== LOC103639163 (Nardilysin-like) in Zea mays ==

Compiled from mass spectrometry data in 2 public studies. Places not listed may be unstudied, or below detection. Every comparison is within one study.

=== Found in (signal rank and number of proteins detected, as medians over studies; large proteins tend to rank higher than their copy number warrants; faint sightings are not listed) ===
root: #1400 of 2100 (1 study)

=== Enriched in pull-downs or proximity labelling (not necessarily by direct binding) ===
streptavidin pull-downs from shoot apices of maize plants treated with biotin vs streptavidin pull-downs from shoot apices of maize non-transgenic plants treated with biotin; FEA3-TurboID pull-down vs non-transgenic pull-down: quantified only in FEA3-Turbo (n=3)
streptavidin pull-downs from shoot apices of maize plants treated with biotin vs streptavidin pull-downs from shoot apices of maize non-transgenic plants treated with biotin; BAM1D-TurboID pull-down vs non-transgenic pull-down: quantified only in BAM1D-Turbo (n=3)